Prpf38b Pre-mRNA-splicing factor 38B, Mus musculus

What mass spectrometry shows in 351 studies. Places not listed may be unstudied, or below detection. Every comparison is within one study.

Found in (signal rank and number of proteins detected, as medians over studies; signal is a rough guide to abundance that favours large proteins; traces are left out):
* CGR8 cells — rank 1100 of 6000 (1 study)
* primary neurons — rank 1400 of 9200 (1 study)
* E0771 cells — rank 1300 of 6000 (1 study)
* spinal cord macrophages — rank 1500 of 8400 (1 study)
* marginal zone B cells — rank 1200 of 4900 (1 study)
* splenic marginal zone B cells — rank 1200 of 4900 (1 study)
* small cell lung cancer cells — rank 1300 of 5700 (1 study)
* somites — rank 1600 of 7500 (1 study)
* Th17 cells — rank 1400 of 6000 (1 study)
* activated B cells — rank 1600 of 7800 (2 studies, 1400 to 1800)
* thymus — rank 1600 of 7900 (2 studies, 1400 to 1900)
* anterior presomitic mesoderm — rank 1600 of 7500 (1 study)
* hepatoma cells — rank 1800 of 8600 (1 study)
* B cells — rank 1500 of 6000 (3 studies, 970 to 2700)
* spleen B cells — rank 1500 of 5900 (2 studies, 1500 to 1600)
* posterior presomitic mesoderm — rank 1800 of 7400 (1 study)
* liver sinusoidal endothelial cells — rank 1700 of 6500 (1 study)
* naive CD8+ T cells — rank 1400 of 4700 (2 studies, 1300 to 1600)
* lung adenocarcinoma cells — rank 1600 of 5500 (1 study)
* preMegE bone marrow progenitors — rank 1400 of 4200 (1 study)
* N9 microglia — rank 1700 of 6300 (1 study)
* microglia — rank 1700 of 6000 (9 studies, middle half 1100 to 2100)
* CD4+ T cells — rank 1800 of 6600 (8 studies, middle half 1500 to 2100)
* lymph node T cells — rank 1900 of 7000 (1 study)
* preCFU-E bone marrow progenitors — rank 1500 of 4400 (1 study)
* T cells — rank 1800 of 6100 (3 studies, 920 to 2500)
* muscle stem cells — rank 1800 of 5900 (2 studies, 1300 to 2400)
* IMG microglial cells — rank 2200 of 7700 (2 studies, 1500 to 2900)
* primary myoblasts — rank 1900 of 6000 (1 study)
* NSC-34 cells — rank 2000 of 6300 (1 study)
* blood progenitor cells — rank 2300 of 8300 (1 study)
* mini-oocytes — rank 2000 of 6000 (1 study)
* hematopoietic progenitor cells — rank 2100 of 6600 (1 study)
* bone marrow monocytes — rank 1600 of 4100 (1 study)
* astrocytes — rank 2100 of 6800 (2 studies, 1500 to 2700)
* Hoxb8-FL cells — rank 1300 of 2600 (1 study)
* spleen — rank 2200 of 7000 (10 studies, middle half 2000 to 2300)
* calvarial osteoblasts — rank 1800 of 4800 (1 study)
* MutuDC cells — rank 2100 of 6400 (1 study)
* round spermatids — rank 2000 of 6100 (2 studies, 1500 to 2600)
* MEF cells — rank 1900 of 5100 (1 study)
* intestinal organoids — rank 1900 of 5300 (2 studies, 1600 to 2200)
* neocortex — rank 1900 of 5100 (1 study)
* mast cells — rank 2200 of 6600 (1 study)
* pancreatic cancer organoids — rank 2000 of 5100 (1 study)
* pancreatic cancer cells — rank 2300 of 7100 (1 study)
* pluripotent stem cells — rank 2300 of 7000 (1 study)
* cortical neurons (Mus musculus with West Nile virus) — rank 1900 of 4800 (1 study)
* γδT17 cells — rank 2200 of 6100 (1 study)
* B16-F10 cells — rank 2400 of 7400 (1 study)
* LM3 cells — rank 2100 of 5800 (1 study)
* retina — rank 1900 of 4800 (9 studies, middle half 1800 to 2100)
* induced regulatory T cells — rank 1700 of 3800 (1 study)
* ML-1 cells — rank 2400 of 7000 (1 study)
* splenic red pulp macrophages — rank 2300 of 6400 (1 study)
* fibroblasts — rank 2300 of 6400 (2 studies, 2100 to 2400)
* colon epithelium (Mus musculus with Citrobacter rodentium) — rank 2300 of 6300 (1 study)
* spleen T cells — rank 1600 of 3300 (1 study)
* cardiac endothelial cells — rank 1400 of 2100 (1 study)
* bone marrow — rank 2600 of 7600 (2 studies, 2400 to 2800)
* activated splenocytes — rank 2100 of 5000 (1 study)
* natural killer cells — rank 2000 of 4600 (2 studies, 1700 to 2300)
* kidney tubules — rank 2300 of 6100 (2 studies)
* blood basophils — rank 1800 of 3700 (1 study)
* CD8+ T cells — rank 2400 of 6700 (11 studies, middle half 1600 to 2600)
* Hepa 1-6 cells — rank 2300 of 6100 (2 studies, 1900 to 2700)
* lung tumor-derived cells — rank 1300 of 2000 (1 study)
* immortalized macrophages — rank 2100 of 4900 (1 study)
* macrophages — rank 2200 of 5500 (2 studies, 1500 to 2900)
* preosteoclasts — rank 2200 of 5600 (1 study)
* cortical neurons — rank 2300 of 5800 (6 studies, 2000 to 4100)
* kidney medullary cells — rank 2000 of 4200 (1 study)
* small intestine epithelium — rank 2000 of 4200 (2 studies)
* ovary — rank 2500 of 6900 (2 studies, 2400 to 2600)
* MPC3 cells — rank 1500 of 2500 (1 study)
* spinal cord stem cell cultures — rank 2200 of 4900 (1 study)
* brain endothelial cells — rank 2500 of 6400 (2 studies, 2400 to 2600)
* pancreatic islets — rank 2900 of 8400 (3 studies, 2600 to 3600)
* LLC cells — rank 2300 of 5500 (1 study)
* neural retina — rank 2500 of 6200 (2 studies, 2200 to 2800)
* Y1 cells — rank 1900 of 3400 (1 study)
* cerebellum — rank 2700 of 6600 (5 studies, 1800 to 3500)
* jejunum — rank 2400 of 5400 (3 studies, 2200 to 3400)
* blood myeloid cells — rank 2600 of 6000 (1 study)
* muscle satellite cells — rank 1700 of 2700 (1 study)
* embryonic fibroblasts — rank 2700 of 6400 (19 studies, middle half 1900 to 3100)
* RAW264.7 cells — rank 2400 of 5300 (3 studies, 1500 to 3800)
* pancreas — rank 2900 of 7400 (2 studies, 2200 to 3500)
* Neuro-2a cells — rank 2800 of 7200 (2 studies, 1900 to 3800)
* cortical thymic epithelial cells — rank 1800 of 2900 (1 study)
* mIMCD-3 cells — rank 2400 of 5100 (2 studies, 2100 to 2700)
* ileum — rank 2600 of 6100 (1 study)
* Hoxb8 progenitor cells — rank 2300 of 4800 (1 study)
* head — rank 2600 of 5800 (1 study)
* embryonic stem cells — rank 2400 of 5100 (22 studies, middle half 2200 to 2700)
* NIH-3T3 cells — rank 2600 of 5700 (5 studies, 1500 to 3100)
* lung — rank 2900 of 7000 (9 studies, middle half 2800 to 3200)
* naive CD4+ T cells — rank 2100 of 3800 (2 studies, 1500 to 2800)
* cultured microglia — rank 2900 of 7000 (1 study)
* bone marrow pro/pre-B cells — rank 2300 of 4200 (1 study)
* lung fibroblasts — rank 2900 of 7100 (1 study)
* Ba/F3 cells — rank 2600 of 5300 (2 studies, 2200 to 2900)
* cortical astrocytes — rank 2800 of 6500 (1 study)
* iKras PDAC cells — rank 2500 of 5100 (1 study)
* Pfa1 embryonic fibroblasts — rank 1900 of 2800 (1 study)
* peritoneal macrophages — rank 2900 of 6800 (1 study)
* proximal colon — rank 2700 of 5900 (1 study)
* testis — rank 3200 of 7800 (4 studies, 1000 to 6400)
* thoracic aorta — rank 3200 of 7900 (1 study)
* embryonic cerebral cortex — rank 2800 of 6200 (2 studies, 1900 to 3700)
* bone marrow neutrophils — rank 2200 of 3800 (2 studies, 1800 to 2700)
* mammary tumor cells — rank 1900 of 2700 (1 study)
* small intestine — rank 2800 of 6000 (2 studies, 2300 to 3400)
* cancer-associated fibroblasts — rank 2700 of 5500 (1 study)
* forebrain — rank 3200 of 7600 (1 study)
* gastruloids — rank 2600 of 5000 (1 study)
* large intestine — rank 3200 of 7300 (1 study)
* C2C12 cells — rank 2900 of 6100 (2 studies, 2800 to 3000)
* bone marrow inflammatory monocytes — rank 3100 of 6700 (1 study)
* colon (Mus musculus with Citrobacter rodentium) — rank 2600 of 4700 (1 study)
* GT1-7 cells — rank 2400 of 4200 (1 study)
* colon — rank 3400 of 8200 (4 studies, 2200 to 4000)
* Hoxb8-derived neutrophils — rank 2400 of 3900 (1 study)
* lung tumor — rank 2700 of 5000 (2 studies)
* cytotoxic T cells — rank 3100 of 6600 (5 studies, 2800 to 3500)
* intestinal epithelial cells — rank 3200 of 7300 (1 study)
* AML cells — rank 2800 of 5600 (1 study)
* kidney — rank 3100 of 6800 (9 studies, middle half 2600 to 4300)
* spermatocytes — rank 3200 of 7000 (1 study)
* lung neutrophils — rank 2500 of 4200 (1 study)
* cardiac outflow tract — rank 3100 of 6200 (1 study)
* Th2 cells — rank 3300 of 7200 (2 studies, 2700 to 4000)
* dorsal root ganglion — rank 3700 of 8800 (2 studies, 3200 to 4300)
* lineage-negative bone marrow cells — rank 2500 of 4000 (1 study)
* gonadal white adipocytes — rank 3500 of 7600 (1 study)
* late 2-cell embryo — rank 2900 of 5200 (2 studies, 2600 to 3100)
* MII oocytes — rank 2900 of 5200 (2 studies, 2400 to 3300)
* subcutaneous adipose tissue — rank 3700 of 8700 (1 study)
* visceral adipose tissue — rank 3700 of 8700 (1 study)
* liver-recruited macrophages — rank 2700 of 4600 (1 study)
* intestine — rank 3600 of 7800 (2 studies, 3100 to 4100)
* alveolar type 2 cells — rank 2500 of 3700 (1 study)
* spermatogonia — rank 3500 of 7300 (1 study)
* distal colon — rank 3100 of 6000 (1 study)
* colon epithelial cells — rank 3100 of 5800 (4 studies, 2800 to 4300)
* NCU10K cells — rank 2400 of 3600 (1 study)
* osteoclasts — rank 2400 of 3500 (1 study)
* dentate gyrus granule cell layer — rank 2500 of 3700 (1 study)
* bone marrow-derived macrophages — rank 3300 of 6300 (5 studies, 2900 to 3900)
* embryo head — rank 3600 of 7400 (1 study)
* activated CD4+ T cells — rank 2800 of 4600 (2 studies, 2300 to 3400)
* paw skin — rank 3500 of 6900 (2 studies, 3400 to 3600)
* BMA3.1A7 cells — rank 3100 of 5500 (1 study)
* embryo — rank 3100 of 5400 (2 studies, 2700 to 3500)
* hippocampal neurons — rank 3800 of 8000 (1 study)
* late 1-cell embryo — rank 3100 of 5200 (2 studies, 2800 to 3400)
* nucleus pulposus — rank 2800 of 4300 (1 study)
* B16 cells — rank 3200 of 5600 (1 study)
* Paneth cells — rank 2900 of 4600 (1 study)
* striatum — rank 3800 of 7700 (2 studies, 3700 to 3900)
* stomach — rank 3800 of 7700 (3 studies, 3400 to 4000)
* brown adipose tissue — rank 3600 of 7000 (2 studies, 3200 to 4100)
* MH22a cells — rank 3500 of 6300 (1 study)
* hippocampus — rank 3800 of 7100 (4 studies, 2900 to 4700)
* AML12 cells — rank 3400 of 5800 (2 studies, 2600 to 4100)
* immortalized bone marrow-derived macrophages — rank 3200 of 5100 (3 studies, 2200 to 3300)
* liver — rank 3600 of 6300 (28 studies, middle half 3300 to 3800)
* gastric epithelial cells — rank 3100 of 4400 (1 study)
* Paneth cells (Mus musculus with Salmonella enterica) — rank 3100 of 4600 (1 study)
* peritoneal exudate cells — rank 3200 of 4700 (1 study)
* hepatocytes — rank 4000 of 7100 (2 studies, 3400 to 4500)
* brain — rank 4100 of 7400 (11 studies, middle half 3700 to 4600)
* J774A.1 cells — rank 3700 of 5900 (1 study)
* heart — rank 3900 of 6200 (4 studies, 3600 to 4000)
* BV-2 cells — rank 3900 of 6200 (3 studies, 2800 to 4200)
* kidney glomerulus — rank 4700 of 8800 (1 study)
* cerebral cortex — rank 4200 of 6700 (2 studies, 4100 to 4300)
* adipose tissue — rank 4300 of 6500 (1 study)
* hypothalamus — rank 4600 of 6700 (2 studies, 4300 to 4900)
* MIN6 cells — rank 5300 of 8300 (1 study)
* thalamus — rank 5500 of 8800 (1 study)
* glomeruli — rank 6300 of 9700 (1 study)

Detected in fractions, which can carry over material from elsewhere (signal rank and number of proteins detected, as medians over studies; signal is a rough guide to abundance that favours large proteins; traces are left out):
* embryonic stem cells, chromatin — rank 420 of 3200 (5 studies, 210 to 950)
* embryonic fibroblasts, chromatin gradient fraction 2 — rank 440 of 1900 (1 study)
* liver, pericentric heterochromatin — rank 480 of 2100 (1 study)
* forebrain excitatory neurons, nucleus — rank 490 of 2100 (1 study)
* embryonic fibroblasts, chromatin gradient fraction 4 — rank 540 of 1900 (1 study)
* pachytene/diplotene/diakinesis spermatocytes, chromatin — rank 580 of 2000 (1 study)
* liver, nucleus — rank 710 of 2800 (1 study)
* embryonic stem cells, nucleus — rank 1200 of 6700 (1 study)
* bone marrow, cytoplasm — rank 1400 of 7300 (1 study)
* brain microvessels, microvascular fragments — rank 1500 of 9100 (1 study)
* embryonic stem cells, nuclear extract — rank 1000 of 3800 (1 study)
* brain, nucleus — rank 890 of 3100 (1 study)
* pluripotent stem cells, chromatin — rank 1300 of 5600 (1 study)
* early differentiated embryonic stem cells, chromatin — rank 1200 of 4200 (1 study)
* mesothelial cells, membranes — rank 1700 of 6000 (1 study)
* liver, nuclear extract — rank 1900 of 6500 (1 study)
* kidney, nuclear extract — rank 2000 of 7200 (1 study)
* bone marrow, membranes — rank 2300 of 8900 (1 study)
* lung, nuclear extract — rank 2200 of 7400 (1 study)

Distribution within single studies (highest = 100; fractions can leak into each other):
* microglia 100, BV-2 cells 14, cultured microglia 14
* cerebellum 100, hippocampus 39, cerebral cortex 37
* small intestine 100, bone marrow 70, spleen 67, large intestine 62, down to subcutaneous white adipose tissue 31
* dorsal spinal cord 100, paw skin 41, dorsal root ganglion 31
* cerebellum 100, olfactory bulb 63, septum 50, striatum 47, down to frontal cortex 41
* fractions of 4T1 cells: large extracellular vesicles 100, small extracellular vesicles 86, 2800 g pellet 59, blebbisomes 31, down to motile vesicles 7

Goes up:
* interscapular brown adipose tissue of mice; high-fat diet vs normal chow diet: 1.3-fold (n=4)
* cultured mouse cells with mutant ZNG1 vs cultured mouse cells with wild-type ZNG1; ZNG1 mutant vs wild type, both with Beng50: 1.8-fold (n=4)
* liver of mice; 2% cholesterol vs none, both Coasy ASO on CDAHFD: 2-fold (n=6)
* mouse embryonic fibroblast (MEF) cells; osmotic stress (sucrose 450 mosm/L, 24 h) vs control medium, both mock transfected: 2.1-fold (n=5)
* mouse embryonic fibroblast (MEF) cells; osmotic stress (sucrose 450 mosm/L, 24 h) vs control medium, both Bpgm knockdown: 2.3-fold (n=5)
* right ventricle of mice; Pkp2 conditional knockout vs control: 1.3-fold (n=5)

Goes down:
* primary B cells from mouse lymph nodes, activated in culture; LPS + IL-4 stimulation vs naive: 1.6-fold (n=3)
* primary B cells from mouse lymph nodes; activated vs naive: 2.1-fold (n=3)
* CD19+ B cells sorted from lymph nodes of adult C57BL/6 mice; LPS and IL-4 (24 h) vs naive: 1.7-fold (n=3)
* B cells purified from lymph nodes of adult C57BL/6 mice; anti-CD40 (40 h) vs naive: 1.6-fold (n=3)
* B cells purified from lymph nodes of adult C57BL/6 mice; anti-CD40 + IL-4 (40 h) vs naive: 1.8-fold (n=3)
* B cells purified from lymph nodes of adult C57BL/6 mice; anti-IgM (40 h) vs naive: 2.1-fold (n=3)
* B cells purified from lymph nodes of adult C57BL/6 mice; anti-IgM + anti-CD40 (40 h) vs naive: 2.3-fold (n=3); this study has 2 more such comparisons
* mouse embryonic fibroblasts and early iPSC colonies during reprogramming with Yamanaka factors; CYLD-deficient vs wild-type, day 4 of reprogramming: 1.6-fold (n=3)
* mouse embryonic stem cell-derived gastruloids; 48 h vs 0 h: 1.5-fold (n=3)
* cultured primary mouse mast cells; IL-4 and IL-33 vs untreated: 1.8-fold (n=4)
* cultured primary mouse mast cells; IgE, IL-4 and IL-33 vs untreated: 1.6-fold (n=4)
* acutely isolated (CD11b MACS) microglia from mice; Cln3Δex7/8 homozygous vs control, at 12 months of age: 1.6-fold (n=4)
* naive CD4+ T cells purified from spleens of mice; 24 h activation with anti-CD3/CD28 vs resting, young mice: 1.8-fold (n=3)
* oocytes isolated from mouse ovaries; postnatal day 5 vs day 2: 2.2-fold (n=6)
* oocytes isolated from mouse ovaries; postnatal day 15 vs day 10: 2.5-fold (n=6)

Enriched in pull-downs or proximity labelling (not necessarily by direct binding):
* brain tissue of wild-type and R6/2 Huntington's disease model mice, co-immunoprecipitation; anti-RBM5 rabbit antibody pull-down vs no-antibody control, wild type: 8.6-fold (n=4)
* brain tissue of wild-type and R6/2 Huntington's disease model mice, co-immunoprecipitation; anti-RBM5 mouse antibody pull-down vs no-antibody control, R6/2 model: 5.1-fold (n=4)
* streptavidin pull-downs from mouse embryonic stem cells; mTurbo-RBM7 (10 min biotin) vs untagged cells (10 min biotin): 2.5-fold (n=3)
* ChIP pull-downs of crosslinked chromatin from mouse liver; TRF2 ChIP vs IgG ChIP: 6.4-fold (n=4)

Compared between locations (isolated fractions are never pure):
* extracellular vesicles from mouse 4T1 breast cancer cells; MoVes vs small EVs: 8.9-fold lower (n=3)
* extracellular vesicles from mouse 4T1 breast cancer cells; MoVes vs large EVs: 13-fold lower (n=3)
* Mus musculus; isolated brain endothelial cells vs full brain tissue: 4.9-fold higher (n=4)
* Mus musculus; cerebellum vs frontal cortex: 2.3-fold higher (n=8)
* Mus musculus; dorsal spinal cord vs dorsal root ganglia: 3.2-fold higher (n=6)
* Mus musculus; kidney vs brain: 1.6-fold higher (n=2)
* mouse neural stem cells; nucleus vs whole cell input: 1.9-fold higher (n=4)

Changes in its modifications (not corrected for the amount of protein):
* S291 phosphorylation (Q80SY5): mouse Ba/F3 pro-B cells expressing JAK2 V617F; Ybx1 shRNA knockdown vs non-targeting shRNA: 1.7-fold higher (n=4)
* S321 phosphorylation (Q80SY5): hippocampus of adult male C57BL/6N mice; pilocarpine-induced status epilepticus vs mock treatment, both 4 h after, diazepam given to both: 1.4-fold lower (n=4)
* S321 phosphorylation (Q80SY5): quiescent primary lung fibroblasts from mice, grown to confluence in culture; 450 mOsm/l medium vs 350 mOsm/l control, both at 37 °C: 1.8-fold higher (n=2)
* S478 phosphorylation (Q80SY5): cortex of 4-6 week-old mice; TrkC D240A;D242A knock-in vs wild type: 1.4-fold higher (n=4)
* S487 phosphorylation (Q80SY5): mouse Ba/F3 pro-B cells expressing JAK2; JAK2 V617F vs wild-type JAK2, both untreated: 2.4-fold lower (n=4)
* S487 phosphorylation (Q80SY5): quiescent primary lung fibroblasts from mice, grown to confluence in culture; 32 °C vs 37 °C, both in 350 mOsm/l medium: 2.7-fold lower (n=2)
* S489 phosphorylation (Q80SY5): mouse Ba/F3 pro-B cells expressing JAK2; JAK2 V617F vs wild-type JAK2, both untreated: 2.5-fold lower (n=4)
* S5 phosphorylation (Q80SY5): Erk1-knockout, Erk2-null mouse embryonic stem cells expressing analogue-sensitive Erk2 Q103A and inducible cRAF-ErT2; 4OHT induction of cRAF-ErT2 (2 h) vs non-induced, both with DMSO: 1.8-fold lower (n=3)
* S511 phosphorylation (Q80SY5): hippocampus of adult male C57BL/6N mice; pilocarpine-induced status epilepticus vs mock treatment, both 4 h after, diazepam given to both: 3.9-fold higher (n=4)
* S523 phosphorylation (Q80SY5): ULK1/ULK2 double knockout mouse embryonic fibroblasts; HBSS starvation (1 h) vs fed DMEM, in ULK1-re-expressing cells: 1.7-fold higher (n=5)